== PP_2507 – Oxidoreductase, short-chain dehydrogenase/reductase family in Pseudomonas putida ==

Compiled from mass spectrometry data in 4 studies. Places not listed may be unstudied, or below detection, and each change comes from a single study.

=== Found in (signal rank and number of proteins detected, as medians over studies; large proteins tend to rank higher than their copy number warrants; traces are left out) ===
  cultured cells — rank 1200 of 2400 (4 studies, 450 to 2000)

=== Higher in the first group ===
  fleQ deletion vs parent strain, in engineered Pseudomonas putida KT2440 strain 2162 cells: 1.6× (n=4)
  0.2 mM NaF vs no NaF in crcB deletion, in Pseudomonas putida KT2440 cells in early exponential growth: 1.5× (n=3)

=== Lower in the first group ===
  gacA deletion vs parent strain, in engineered Pseudomonas putida KT2440 strain 2162 cells: 7.1× (n=4)
  L-malate added to D-alanine vs D-alanine alone, in engineered Pseudomonas putida KT2440 strain grown in M9 minimal medium: 2.2× (n=3)
  50 uM PQQ vs DMSO, start-phase culture, in Pseudomonas putida KT2440 cells: 1.7× (n=4)